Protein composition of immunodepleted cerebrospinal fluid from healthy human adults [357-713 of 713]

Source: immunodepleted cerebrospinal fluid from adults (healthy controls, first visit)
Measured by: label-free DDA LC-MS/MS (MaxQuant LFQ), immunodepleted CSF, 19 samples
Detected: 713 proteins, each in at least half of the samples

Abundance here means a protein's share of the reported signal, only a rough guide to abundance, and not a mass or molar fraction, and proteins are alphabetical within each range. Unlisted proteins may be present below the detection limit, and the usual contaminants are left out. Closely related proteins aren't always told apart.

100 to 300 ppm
{"gene": "B3GNT2", "protein": "N-acetyllactosaminide beta-1,3-N-acetylglucosaminyltransferase 2"}
{"gene": "C8A", "protein": "Complement component C8 alpha chain"}
{"gene": "CACNA2D3", "protein": "Voltage-dependent calcium channel subunit alpha-2/delta-3"}
{"gene": "FBLN2", "protein": "Fibulin-2"}
{"gene": "FCGR2A", "protein": "Low affinity immunoglobulin gamma Fc region receptor II-a"}
{"gene": "FGFR3", "protein": "Fibroblast growth factor receptor 3"}
{"gene": "GAS6", "protein": "Growth arrest-specific protein 6"}
{"gene": "GOLM1", "protein": "Golgi membrane protein 1"}
{"gene": "GPI", "protein": "Glucose-6-phosphate isomerase"}
{"gene": "KIT", "protein": "Mast/stem cell growth factor receptor Kit"}
{"gene": "LCP1", "protein": "Plastin-2"}
{"gene": "LRG1", "protein": "Leucine-rich alpha-2-glycoprotein"}
{"gene": "MAN2A1", "protein": "Alpha-mannosidase 2"}
{"gene": "NDRG2", "protein": "Protein NDRG2"}
{"gene": "NRP2", "protein": "Neuropilin-2"}
{"gene": "OAF", "protein": "Out at first protein homolog"}
{"gene": "OLFML3", "protein": "Olfactomedin-like protein 3"}
{"gene": "PCDH17", "protein": "Protocadherin-17"}
{"gene": "PDIA3", "protein": "Protein disulfide-isomerase A3"}
{"gene": "PGAM1", "protein": "Phosphoglycerate mutase 1"}
{"gene": "SEMA6D", "protein": "Semaphorin-6D"}
{"gene": "THBS2", "protein": "Thrombospondin-2"}

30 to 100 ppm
{"gene name": "ABI3BP", "protein name": "Target of Nesh-SH3"}
{"gene name": "ACE", "protein name": "Angiotensin-converting enzyme"}
{"gene name": "ACHE", "protein name": "Acetylcholinesterase"}
{"gene name": "ACYP2", "protein name": "Acylphosphatase-2"}
{"gene name": "ADAM11", "protein name": "Disintegrin and metalloproteinase domain-containing protein 11"}
{"gene name": "ADAM23", "protein name": "Disintegrin and metalloproteinase domain-containing protein 23"}
{"gene name": "ADGRB2", "protein name": "Adhesion G protein-coupled receptor B2"}
{"gene name": "AEBP1", "protein name": "Adipocyte enhancer-binding protein 1"}
{"gene name": "AHSG", "protein name": "Alpha-2-HS-glycoprotein"}
{"gene name": "ANG", "protein name": "Angiogenin"}
{"gene name": "ANGPTL7", "protein name": "Angiopoietin-related protein 7"}
{"gene name": "ANPEP", "protein name": "Aminopeptidase N"}
{"gene name": "ARSA", "protein name": "Arylsulfatase A"}
{"gene name": "ATP6AP1", "protein name": "V-type proton ATPase subunit S1"}
{"gene name": "ATP6AP2", "protein name": "Renin receptor"}
{"gene name": "B3GALNT1", "protein name": "UDP-GalNAc:beta-1,3-N-acetylgalactosaminyltransferase 1"}
{"gene name": "B4DXG7", "protein name": "cDNA FLJ57652, highly similar to Ephrin-A3"}
{"gene name": "BCAM", "protein name": "Basal cell adhesion molecule"}
{"gene name": "BLMH", "protein name": "Bleomycin hydrolase"}
{"gene name": "BSG", "protein name": "Basigin"}
{"gene name": "C1RL", "protein name": "Complement C1r subcomponent-like protein"}
{"gene name": "CA1", "protein name": "Carbonic anhydrase 1"}
{"gene name": "CA10", "protein name": "Carbonic anhydrase-related protein 10"}
{"gene name": "CACNA2D2", "protein name": "Voltage-dependent calcium channel subunit alpha-2/delta-2"}
{"gene name": "CALB1", "protein name": "Calbindin"}
{"gene name": "CANX", "protein name": "Calnexin"}
{"gene name": "CAT", "protein name": "Catalase"}
{"gene name": "CBLN2", "protein name": "Cerebellin-2"}
{"gene name": "CBR1", "protein name": "Carbonyl reductase [NADPH] 1"}
{"gene name": "CCL14", "protein name": "C-C motif chemokine"}
{"gene name": "CD163", "protein name": "Scavenger receptor cysteine-rich type 1 protein M130"}
{"gene name": "CD248", "protein name": "Endosialin"}
{"gene name": "CDH10", "protein name": "Cadherin-10"}
{"gene name": "CDH11", "protein name": "Cadherin-11"}
{"gene name": "CDH4", "protein name": "Cadherin-4"}
{"gene name": "CDH5", "protein name": "Cadherin-5"}
{"gene name": "CDH8", "protein name": "Cadherin-8"}
{"gene name": "CEMIP", "protein name": "Cell migration-inducing and hyaluronan-binding protein"}
{"gene name": "CHAD", "protein name": "Chondroadherin"}
{"gene name": "CHRD", "protein name": "Chordin"}
{"gene name": "CHST10", "protein name": "Carbohydrate sulfotransferase 10"}
{"gene name": "CLEC11A", "protein name": "C-type lectin domain family 11 member A"}
{"gene name": "CNTNAP5", "protein name": "Contactin-associated protein-like 5"}
{"gene name": "COCH", "protein name": "Cochlin"}
{"gene name": "COL12A1", "protein name": "Collagen alpha-1(XII) chain"}
{"gene name": "COL14A1", "protein name": "Collagen alpha-1(XIV) chain"}
{"gene name": "COL15A1", "protein name": "Collagen alpha-1(XV) chain"}
{"gene name": "COL4A2", "protein name": "Collagen alpha-2(IV) chain"}
{"gene name": "COL6A2", "protein name": "Collagen alpha-2(VI) chain"}
{"gene name": "COMP", "protein name": "Cartilage oligomeric matrix protein"}
{"gene name": "CPN1", "protein name": "Carboxypeptidase N catalytic chain"}
{"gene name": "CSTB", "protein name": "Cystatin-B"}
{"gene name": "CTSF", "protein name": "Cathepsin F"}
{"gene name": "CTSS", "protein name": "Cathepsin S"}
{"gene name": "DDAH1", "protein name": "N(G),N(G)-dimethylarginine dimethylaminohydrolase 1"}
{"gene name": "DDB1", "protein name": "DNA damage-binding protein 1"}
{"gene name": "DDR1", "protein name": "Epithelial discoidin domain-containing receptor 1"}
{"gene name": "DPP10", "protein name": "Inactive dipeptidyl peptidase 10"}
{"gene name": "DPP3", "protein name": "Dipeptidyl peptidase 3"}
{"gene name": "DSC2", "protein name": "Desmocollin-2"}
{"gene name": "DSP", "protein name": "Desmoplakin"}
{"gene name": "ECM2", "protein name": "Extracellular matrix protein 2"}
{"gene name": "EFNB3", "protein name": "Ephrin-B3"}
{"gene name": "EGFR", "protein name": "Epidermal growth factor receptor"}
{"gene name": "ENPP6", "protein name": "Glycerophosphocholine cholinephosphodiesterase ENPP6"}
{"gene name": "EPHA7", "protein name": "Ephrin type-A receptor 7"}
{"gene name": "ESD", "protein name": "S-formylglutathione hydrolase"}
{"gene name": "F9", "protein name": "Coagulation factor IX"}
{"gene name": "FAM20C", "protein name": "Extracellular serine/threonine protein kinase FAM20C"}
{"gene name": "FETUB", "protein name": "Fetuin-B"}
{"gene name": "FGA", "protein name": "Fibrinogen alpha chain"}
{"gene name": "FSCN1", "protein name": "Fascin"}
{"gene name": "FSTL5", "protein name": "Follistatin-related protein 5"}
{"gene name": "FTL", "protein name": "Ferritin light chain"}
{"gene name": "GALNT1", "protein name": "Polypeptide N-acetylgalactosaminyltransferase 1"}
{"gene name": "GALNT13", "protein name": "Polypeptide N-acetylgalactosaminyltransferase 13"}
{"gene name": "GALNT18", "protein name": "Polypeptide N-acetylgalactosaminyltransferase 18"}
{"gene name": "GALNT7", "protein name": "N-acetylgalactosaminyltransferase 7"}
{"gene name": "GSR", "protein name": "Glutathione reductase, mitochondrial"}
{"gene name": "GSS", "protein name": "Glutathione synthetase"}
{"gene name": "GSTO1", "protein name": "Glutathione S-transferase omega-1"}
{"gene name": "HABP2", "protein name": "Factor VII-activating protease"}
{"gene name": "HGFAC", "protein name": "Hepatocyte growth factor activator serine protease"}
{"gene name": "HLA-A", "protein name": "HLA class I histocompatibility antigen, A alpha chain"}
{"gene name": "HS6ST3", "protein name": "Heparan-sulfate 6-O-sulfotransferase 3"}
{"gene name": "HSPA13", "protein name": "Heat shock 70 kDa protein 13"}
{"gene name": "HTRA1", "protein name": "Serine protease HTRA1"}
{"gene name": "ICOSLG", "protein name": "ICOS ligand"}
{"gene name": "IGF2R", "protein name": "Cation-independent mannose-6-phosphate receptor"}
{"gene name": "IGFBP3", "protein name": "Insulin-like growth factor-binding protein 3"}
{"gene name": "IGLON5", "protein name": "IgLON family member 5"}
{"gene name": "IGSF1", "protein name": "Immunoglobulin superfamily member 1"}
{"gene name": "IGSF21", "protein name": "Immunoglobulin superfamily member 21"}
{"gene name": "IL1RAP", "protein name": "Interleukin-1 receptor accessory protein"}
{"gene name": "IMPA1", "protein name": "Inositol monophosphatase 1"}
{"gene name": "JAM2", "protein name": "Junctional adhesion molecule B"}
{"gene name": "JAM3", "protein name": "Junctional adhesion molecule C"}
{"gene name": "JUP", "protein name": "Junction plakoglobin"}
{"gene name": "KIAA1549L", "protein name": "UPF0606 protein KIAA1549L"}
{"gene name": "KLKB1", "protein name": "Plasma kallikrein"}
{"gene name": "LBP", "protein name": "Lipopolysaccharide-binding protein"}
{"gene name": "LFNG", "protein name": "Beta-1,3-N-acetylglucosaminyltransferase lunatic fringe"}
{"gene name": "LRRTM2", "protein name": "Leucine-rich repeat transmembrane neuronal protein 2"}
{"gene name": "LTBP4", "protein name": "Latent-transforming growth factor beta-binding protein 4"}
{"gene name": "LTF", "protein name": "Lactotransferrin"}
{"gene name": "MAG", "protein name": "Myelin-associated glycoprotein"}
{"gene name": "MAN1B1", "protein name": "Endoplasmic reticulum mannosyl-oligosaccharide 1,2-alpha-mannosidase"}
{"gene name": "MAN1C1", "protein name": "Mannosyl-oligosaccharide 1,2-alpha-mannosidase IC"}
{"gene name": "MAN2B2", "protein name": "Epididymis-specific alpha-mannosidase"}
{"gene name": "MDGA1", "protein name": "MAM domain-containing glycosylphosphatidylinositol anchor protein 1"}
{"gene name": "MFGE8", "protein name": "Lactadherin"}
{"gene name": "MGAT1", "protein name": "Alpha-1,3-mannosyl-glycoprotein 2-beta-N-acetylglucosaminyltransferase"}
{"gene name": "MINPP1", "protein name": "Multiple inositol polyphosphate phosphatase 1"}
{"gene name": "MMRN2", "protein name": "Multimerin-2"}
{"gene name": "MOG", "protein name": "Myelin-oligodendrocyte glycoprotein"}
{"gene name": "MRC2", "protein name": "C-type mannose receptor 2"}
{"gene name": "MSN", "protein name": "Moesin"}
{"gene name": "MST1", "protein name": "Hepatocyte growth factor-like protein"}
{"gene name": "MSTN", "protein name": "Growth/differentiation factor 8"}
{"gene name": "MXRA8", "protein name": "Matrix remodeling-associated protein 8"}
{"gene name": "MYDGF", "protein name": "Myeloid-derived growth factor"}
{"gene name": "NAXE", "protein name": "NAD(P)H-hydrate epimerase"}
{"gene name": "NCSTN", "protein name": "Nicastrin"}
{"gene name": "NLGN1", "protein name": "Neuroligin-1"}
{"gene name": "NLGN4X", "protein name": "Neuroligin-4, X-linked"}
{"gene name": "NSF", "protein name": "Vesicle-fusing ATPase"}
{"gene name": "NTRK2", "protein name": "BDNF/NT-3 growth factors receptor"}
{"gene name": "NTRK3", "protein name": "Tyrosine-protein kinase receptor"}
{"gene name": "NUTF2", "protein name": "Nuclear transport factor 2"}
{"gene name": "OLFM1", "protein name": "Noelin"}
{"gene name": "OSCAR", "protein name": "Osteoclast-associated immunoglobulin-like receptor"}
{"gene name": "P4HB", "protein name": "Protein disulfide-isomerase"}
{"gene name": "PAPLN", "protein name": "Papilin"}
{"gene name": "PARK7", "protein name": "Parkinson disease protein 7"}
{"gene name": "PCDH10", "protein name": "Protocadherin-10"}
{"gene name": "PCDH7", "protein name": "Protocadherin-7"}
{"gene name": "PCDH8", "protein name": "Protocadherin-8"}
{"gene name": "PCDHGC3", "protein name": "Protocadherin gamma-C3"}
{"gene name": "PCDHGC5", "protein name": "Protocadherin gamma-C5"}
{"gene name": "PCSK2", "protein name": "Neuroendocrine convertase 2"}
{"gene name": "PDGFRB", "protein name": "Platelet-derived growth factor receptor beta"}
{"gene name": "PGM1", "protein name": "Phosphoglucomutase-1"}
{"gene name": "PITHD1", "protein name": "PITH domain-containing protein 1"}
{"gene name": "PLD4", "protein name": "5-3 exonuclease PLD4"}
{"gene name": "PLOD1", "protein name": "Procollagen-lysine,2-oxoglutarate 5-dioxygenase 1"}
{"gene name": "PLOD3", "protein name": "Multifunctional procollagen lysine hydroxylase and glycosyltransferase LH3"}
{"gene name": "PLXDC1", "protein name": "Plexin domain-containing protein 1"}
{"gene name": "PLXNB1", "protein name": "Plexin-B1"}
{"gene name": "PPIC", "protein name": "Peptidyl-prolyl cis-trans isomerase C"}
{"gene name": "PRDX2", "protein name": "Peroxiredoxin-2"}
{"gene name": "PRG4", "protein name": "Proteoglycan 4"}
{"gene name": "PROC", "protein name": "Vitamin K-dependent protein C"}
{"gene name": "PROCR", "protein name": "Endothelial protein C receptor"}
{"gene name": "PTPRJ", "protein name": "Receptor-type tyrosine-protein phosphatase eta"}
{"gene name": "PTPRK", "protein name": "Protein-tyrosine-phosphatase"}
{"gene name": "QSOX2", "protein name": "Sulfhydryl oxidase 2"}
{"gene name": "RGMA", "protein name": "Repulsive guidance molecule A"}
{"gene name": "RNASE2", "protein name": "Non-secretory ribonuclease"}
{"gene name": "ROBO2", "protein name": "Roundabout homolog 2"}
{"gene name": "ROBO4", "protein name": "Roundabout homolog 4"}
{"gene name": "RTN4RL1", "protein name": "Reticulon-4 receptor-like 1"}
{"gene name": "SDF4", "protein name": "45 kDa calcium-binding protein"}
{"gene name": "SECTM1", "protein name": "Secreted and transmembrane protein 1"}
{"gene name": "SELL", "protein name": "L-selectin"}
{"gene name": "SEMA3B", "protein name": "Semaphorin-3B"}
{"gene name": "SEMA6A", "protein name": "Semaphorin-6A"}
{"gene name": "SERPINB1", "protein name": "Leukocyte elastase inhibitor"}
{"gene name": "SHBG", "protein name": "Sex hormone-binding globulin"}
{"gene name": "SLITRK4", "protein name": "SLIT and NTRK-like protein 4"}
{"gene name": "SMPDL3A", "protein name": "Cyclic GMP-AMP phosphodiesterase SMPDL3A"}
{"gene name": "SMPDL3B", "protein name": "Acid sphingomyelinase-like phosphodiesterase 3b"}
{"gene name": "SNED1", "protein name": "Sushi, nidogen and EGF-like domain-containing protein 1"}
{"gene name": "SORCS1", "protein name": "VPS10 domain-containing receptor SorCS1"}
{"gene name": "SORT1", "protein name": "Sortilin"}
{"gene name": "ST8SIA3", "protein name": "Alpha-N-acetylneuraminate alpha-2,8-sialyltransferase ST8SIA3"}
{"gene name": "TALDO1", "protein name": "Transaldolase"}
{"gene name": "THBS4", "protein name": "Thrombospondin-4"}
{"gene name": "TMEM132B", "protein name": "Transmembrane protein 132B"}
{"gene name": "TMEM132C", "protein name": "Transmembrane protein 132C"}
{"gene name": "TMEM132D", "protein name": "Transmembrane protein 132D"}
{"gene name": "TPBG", "protein name": "Trophoblast glycoprotein"}
{"gene name": "TRHDE", "protein name": "Thyrotropin-releasing hormone-degrading ectoenzyme"}
{"gene name": "TWSG1", "protein name": "Twisted gastrulation protein homolog 1"}
{"gene name": "TYRO3", "protein name": "Tyrosine-protein kinase receptor TYRO3"}
{"gene name": "UNC5C", "protein name": "Netrin receptor UNC5"}
{"gene name": "VSIG4", "protein name": "V-set and immunoglobulin domain-containing protein 4"}
{"gene name": "VWF", "protein name": "von Willebrand factor"}
{"gene name": "XYLT1", "protein name": "Xylosyltransferase 1"}
{"gene name": "YWHAZ", "protein name": "14-3-3 protein zeta/delta"}

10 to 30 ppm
{"gene": "ADAMTS8", "protein": "A disintegrin and metalloproteinase with thrombospondin motifs 8"}
{"gene": "ADGRB1", "protein": "Adhesion G protein-coupled receptor B1"}
{"gene": "AMY2B", "protein": "Alpha-amylase 2B"}
{"gene": "ANGPTL2", "protein": "Angiopoietin-related protein 2"}
{"gene": "APOL1", "protein": "Apolipoprotein L1"}
{"gene": "APOM", "protein": "Apolipoprotein M"}
{"gene": "B4GALT1", "protein": "Beta-1,4-galactosyltransferase 1"}
{"gene": "BASP1", "protein": "Brain acid soluble protein 1"}
{"gene": "BGN", "protein": "Biglycan"}
{"gene": "C1QL3", "protein": "Complement C1q-like protein 3"}
{"gene": "C1QTNF4", "protein": "Complement C1q tumor necrosis factor-related protein 4"}
{"gene": "CA2", "protein": "Carbonic anhydrase 2"}
{"gene": "CD84", "protein": "SLAM family member 5"}
{"gene": "CD99L2", "protein": "CD99 antigen-like protein 2"}
{"gene": "CDH1", "protein": "Cadherin-1"}
{"gene": "CDH7", "protein": "Cadherin-7"}
{"gene": "CEL", "protein": "Bile salt-activated lipase"}
{"gene": "CFL1", "protein": "Cofilin-1"}
{"gene": "CHIT1", "protein": "Chitotriosidase-1"}
{"gene": "CHRDL1", "protein": "Chordin-like protein 1"}
{"gene": "CHST15", "protein": "Carbohydrate sulfotransferase 15"}
{"gene": "CLSTN2", "protein": "Calsyntenin-2"}
{"gene": "CNTN5", "protein": "Contactin-5"}
{"gene": "CPB1", "protein": "Carboxypeptidase B"}
{"gene": "CPD", "protein": "Carboxypeptidase D"}
{"gene": "CPM", "protein": "Carboxypeptidase M"}
{"gene": "CTSO", "protein": "Cathepsin O"}
{"gene": "CYCS", "protein": "Cytochrome c"}
{"gene": "DBH", "protein": "Dopamine beta-hydroxylase"}
{"gene": "DBI", "protein": "Acyl-CoA-binding protein"}
{"gene": "DGCR2", "protein": "Integral membrane protein DGCR2/IDD"}
{"gene": "DIPK2B", "protein": "Divergent protein kinase domain 2B"}
{"gene": "DLD", "protein": "Dihydrolipoyl dehydrogenase, mitochondrial"}
{"gene": "DNER", "protein": "Delta and Notch-like epidermal growth factor-related receptor"}
{"gene": "DSG2", "protein": "Desmoglein-2"}
{"gene": "ENPP4", "protein": "Bis(5'-adenosyl)-triphosphatase ENPP4"}
{"gene": "EPHA10", "protein": "Ephrin type-A receptor 10"}
{"gene": "EPHB2", "protein": "Ephrin type-B receptor 2"}
{"gene": "F13A1", "protein": "Coagulation factor XIII A chain"}
{"gene": "F13B", "protein": "Coagulation factor XIII B chain"}
{"gene": "FABP5", "protein": "Fatty acid-binding protein 5"}
{"gene": "FAH", "protein": "Fumarylacetoacetase"}
{"gene": "FAM20B", "protein": "Glycosaminoglycan xylosylkinase"}
{"gene": "FBLN5", "protein": "Fibulin-5"}
{"gene": "FBN1", "protein": "Fibrillin-1"}
{"gene": "FLNA", "protein": "Filamin-A"}
{"gene": "FRRS1L", "protein": "DOMON domain-containing protein FRRS1L"}
{"gene": "GAA", "protein": "Lysosomal alpha-glucosidase"}
{"gene": "GALNS", "protein": "N-acetylgalactosamine-6-sulfatase"}
{"gene": "GALNT10", "protein": "Polypeptide N-acetylgalactosaminyltransferase 10"}
{"gene": "GDI2", "protein": "Rab GDP dissociation inhibitor beta"}
{"gene": "GGCT", "protein": "Gamma-glutamylcyclotransferase"}
{"gene": "GGT7", "protein": "Glutathione hydrolase 7"}
{"gene": "GOLIM4", "protein": "Golgi integral membrane protein 4"}
{"gene": "GPLD1", "protein": "Phosphatidylinositol-glycan-specific phospholipase D"}
{"gene": "GPNMB", "protein": "Transmembrane glycoprotein NMB"}
{"gene": "GSTM2", "protein": "Glutathione S-transferase Mu 2"}
{"gene": "HEG1", "protein": "Protein HEG homolog 1"}
{"gene": "HK1", "protein": "Hexokinase-1"}
{"gene": "HMCN1", "protein": "Hemicentin-1"}
{"gene": "HPRT1", "protein": "Hypoxanthine-guanine phosphoribosyltransferase"}
{"gene": "HSPA1B", "protein": "Heat shock 70 kDa protein 1B"}
{"gene": "ICAM1", "protein": "Intercellular adhesion molecule 1"}
{"gene": "ISLR2", "protein": "Immunoglobulin superfamily containing leucine-rich repeat protein 2"}
{"gene": "KIAA0319", "protein": "Dyslexia-associated protein KIAA0319"}
{"gene": "KLK11", "protein": "Kallikrein-11"}
{"gene": "LAMA4", "protein": "Laminin subunit alpha-4"}
{"gene": "LAMA5", "protein": "Laminin subunit alpha-5"}
{"gene": "LGALS1", "protein": "Galectin-1"}
{"gene": "LGALS3", "protein": "Galectin-3"}
{"gene": "LMAN1", "protein": "Protein ERGIC-53"}
{"gene": "LRP11", "protein": "Low-density lipoprotein receptor-related protein 11"}
{"gene": "LRP1B", "protein": "Low-density lipoprotein receptor-related protein 1B"}
{"gene": "LRP8", "protein": "Low-density lipoprotein receptor-related protein 8"}
{"gene": "LRRC4", "protein": "Leucine-rich repeat-containing protein 4"}
{"gene": "LRRN1", "protein": "Leucine-rich repeat neuronal protein 1"}
{"gene": "MAN2B1", "protein": "Lysosomal alpha-mannosidase"}
{"gene": "MANEAL", "protein": "Glycoprotein endo-alpha-1,2-mannosidase-like protein"}
{"gene": "MATN2", "protein": "Matrilin-2"}
{"gene": "MDGA2", "protein": "MAM domain-containing glycosylphosphatidylinositol anchor protein 2"}
{"gene": "MDH2", "protein": "Malate dehydrogenase, mitochondrial"}
{"gene": "MELTF", "protein": "Melanotransferrin"}
{"gene": "MERTK", "protein": "Tyrosine-protein kinase Mer"}
{"gene": "MYOC", "protein": "Myocilin"}
{"gene": "NEU1", "protein": "Sialidase-1"}
{"gene": "NME1", "protein": "Nucleoside diphosphate kinase A"}
{"gene": "NPTN", "protein": "Neuroplastin"}
{"gene": "OLFM2", "protein": "Noelin-2"}
{"gene": "PEPD", "protein": "Xaa-Pro dipeptidase"}
{"gene": "PGRMC1", "protein": "Membrane-associated progesterone receptor component 1"}
{"gene": "PLBD2", "protein": "Putative phospholipase B-like 2"}
{"gene": "PROZ", "protein": "Vitamin K-dependent protein Z"}
{"gene": "PTPRN2", "protein": "Receptor-type tyrosine-protein phosphatase N2"}
{"gene": "PTPRT", "protein": "Protein-tyrosine-phosphatase"}
{"gene": "RCN1", "protein": "Reticulocalbin-1"}
{"gene": "RIDA", "protein": "2-iminobutanoate/2-iminopropanoate deaminase"}
{"gene": "SEMA3C", "protein": "Semaphorin-3C"}
{"gene": "SEMA3F", "protein": "Semaphorin-3F"}
{"gene": "SEMA6B", "protein": "Semaphorin-6B"}
{"gene": "SERPINA10", "protein": "Protein Z-dependent protease inhibitor"}
{"gene": "SERPINE2", "protein": "Glia-derived nexin"}
{"gene": "SIGLEC14", "protein": "Sialic acid-binding Ig-like lectin 14"}
{"gene": "SLC39A10", "protein": "Zinc transporter ZIP10"}
{"gene": "SLC5A5", "protein": "Sodium/iodide cotransporter"}
{"gene": "SLITRK5", "protein": "SLIT and NTRK-like protein 5"}
{"gene": "SORCS3", "protein": "VPS10 domain-containing receptor SorCS3"}
{"gene": "SORL1", "protein": "Sortilin-related receptor"}
{"gene": "SPOCK3", "protein": "Testican-3"}
{"gene": "ST6GALNAC1", "protein": "Alpha-N-acetylgalactosaminide alpha-2,6-sialyltransferase 1"}
{"gene": "SUSD5", "protein": "Sushi domain-containing protein 5"}
{"gene": "TAGLN", "protein": "Transgelin"}
{"gene": "TF", "protein": "Serotransferrin"}
{"gene": "TGOLN2", "protein": "Trans-Golgi network integral membrane protein 2"}
{"gene": "THBS1", "protein": "Thrombospondin-1"}
{"gene": "TKT", "protein": "Transketolase"}
{"gene": "TMEM132E", "protein": "Transmembrane protein 132E"}
{"gene": "VAPA", "protein": "Vesicle-associated membrane protein-associated protein A"}
{"gene": "VCL", "protein": "Vinculin"}
{"gene": "VGF", "protein": "Neurosecretory protein VGF"}
{"gene": "XXYLT1", "protein": "Xyloside xylosyltransferase 1"}

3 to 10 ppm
{"symbol": "ADAM10", "name": "Disintegrin and metalloproteinase domain-containing protein 10"}
{"symbol": "BLVRB", "name": "Flavin reductase (NADPH)"}
{"symbol": "CNTNAP3", "name": "Contactin-associated protein-like 3"}
{"symbol": "CRP", "name": "C-reactive protein"}
{"symbol": "EFNA1", "name": "Ephrin-A1"}
{"symbol": "ERBB4", "name": "Receptor protein-tyrosine kinase"}
{"symbol": "FGG", "name": "Fibrinogen gamma chain"}
{"symbol": "HAGH", "name": "Hydroxyacylglutathione hydrolase, mitochondrial"}
{"symbol": "HBB", "name": "Hemoglobin subunit beta"}
{"symbol": "HSPA8", "name": "Heat shock cognate 71 kDa protein"}
{"symbol": "LRIG2", "name": "Leucine-rich repeats and immunoglobulin-like domains protein 2"}
{"symbol": "LTBP1", "name": "Latent-transforming growth factor beta-binding protein 1"}
{"symbol": "NDRG4", "name": "Protein NDRG4"}
{"symbol": "NLGN3", "name": "Neuroligin-3"}
{"symbol": "PCYOX1", "name": "Prenylcysteine oxidase 1"}
{"symbol": "PDGFRA", "name": "Platelet-derived growth factor receptor alpha"}
{"symbol": "PDIA4", "name": "Protein disulfide-isomerase A4"}
{"symbol": "PPT1", "name": "Palmitoyl-protein hydrolase 1"}
{"symbol": "S100A9", "name": "Protein S100-A9"}
{"symbol": "SERPINB9", "name": "Serpin B9"}
{"symbol": "SGSH", "name": "N-sulphoglucosamine sulphohydrolase"}
{"symbol": "SIGLEC9", "name": "Sialic acid-binding Ig-like lectin 9"}
{"symbol": "VWA7", "name": "VWA7"}

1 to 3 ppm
{"gene": "CLIC6", "name": "Chloride intracellular channel protein 6"}
{"gene": "GAP43", "name": "Neuromodulin"}

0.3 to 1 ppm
{"gene": "HBA1", "name": "Hemoglobin subunit alpha"}